## Cinnamyl alcohol dehydrogenase 2 (CAD2) in Oryza sativa [Q6ZHS4]

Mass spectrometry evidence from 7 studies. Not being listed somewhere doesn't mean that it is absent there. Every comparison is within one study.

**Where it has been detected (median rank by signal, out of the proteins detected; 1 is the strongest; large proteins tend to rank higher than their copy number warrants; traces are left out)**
leaf (Oryza sativa with Magnaporthe oryzae); no. 140 of 2300 (1 study)
cultured cells; no. 250 of 1900 (1 study)
shoot; no. 670 of 4300 (1 study)
shoot (Oryza sativa with Rhizoctonia solani); no. 980 of 4300 (1 study)
leaf; no. 1400 of 7700 (4 studies, 370 to 7200)
seedling; no. 1200 of 4200 (1 study)
seed; no. 2100 of 6000 (1 study)

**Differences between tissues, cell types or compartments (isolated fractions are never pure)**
seed vs leaf, in Oryza sativa: 6.6x lower (n=3)